**ehhadh, Peroxisomal bifunctional enzyme, Danio rerio [Q6NYL3]**

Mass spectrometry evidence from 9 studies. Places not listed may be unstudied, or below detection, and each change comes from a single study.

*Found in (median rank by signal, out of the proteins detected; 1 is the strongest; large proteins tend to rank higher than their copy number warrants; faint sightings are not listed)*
- gut [rank 190 of 480 (1 study)]
- liver [rank 560 of 3000 (2 studies, 290 to 840)]
- gastrointestinal tract [rank 580 of 1700 (1 study)]
- sperm [rank 1300 of 4700 (1 study)]
- larval trunk [rank 1600 of 5700 (1 study)]
- embryo [rank 1700 of 3800 (1 study)]
- ventricle [rank 2000 of 5000 (1 study)]
- PAC2 cells [rank 3400 of 6400 (1 study)]
- atrium [rank 3200 of 5300 (1 study)]

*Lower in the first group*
- day 18 (early stationary phase) vs day 7 (mid-exponential phase) [zebrafish PAC2 embryonic cell line cultured cells]: 1.7x (n=3)